# C4B63_113g34 Putative ABC transporter in Trypanosoma cruzi

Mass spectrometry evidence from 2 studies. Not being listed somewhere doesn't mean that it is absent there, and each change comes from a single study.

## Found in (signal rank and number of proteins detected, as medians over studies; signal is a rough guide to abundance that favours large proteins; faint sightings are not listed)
- cultured cells  no. 1500 of 3200 (1 study)
- trypomastigotes  no. 1400 of 2300 (1 study)

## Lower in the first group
- Trypanosoma cruzi Sylvio X10 metacyclic trypomastigotes purified from culture vs Trypanosoma cruzi Sylvio X10 epimastigotes from axenic culture; metacyclic trypomastigotes vs epimastigotes: 1.8× (n=4)
- Trypanosoma cruzi Sylvio X10 amastigotes purified from infected H9-C2 cardiomyocyte cultures vs Trypanosoma cruzi Sylvio X10 epimastigotes from axenic culture; amastigotes vs epimastigotes: 2.4× (n=4)
- Trypanosoma cruzi Sylvio X10 cell culture-derived trypomastigotes from infected H9-C2 cardiomyocyte cultures vs Trypanosoma cruzi Sylvio X10 epimastigotes from axenic culture; cell-derived trypomastigotes vs epimastigotes: 1.7× (n=4)